Bacteroides thetaiotaomicron Phosphoribosylformylglycinamidine synthase (purL) [Q8A6Z2]

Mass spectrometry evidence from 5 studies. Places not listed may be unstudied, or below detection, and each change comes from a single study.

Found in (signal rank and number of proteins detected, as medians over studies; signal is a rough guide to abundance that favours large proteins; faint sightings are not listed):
• cultured cells [#220 of 1900 (4 studies, 65 to 330)]
• cultured cells (Bacteroides thetaiotaomicron with Agathobacter rectalis) [#270 of 2000 (1 study)]

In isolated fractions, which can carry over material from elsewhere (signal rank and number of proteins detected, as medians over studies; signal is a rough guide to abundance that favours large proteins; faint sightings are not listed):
• cultured cells, membranes [#220 of 3200 (1 study)]

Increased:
• whole cells of Bacteroides thetaiotaomicron VPI-5482; ppGpp0 in rokA deletion vs rokA deletion alone: 1.5× (n=5)

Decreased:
• Bacteroides thetaiotaomicron VPI-5482 cultures in minimal medium; mucin vs glucose as sole carbon source: 1.5× (n=3)
• Bacteroides thetaiotaomicron VPI-5482 cultures in minimal medium; soy protein vs glucose as sole carbon source: 1.5× (n=3)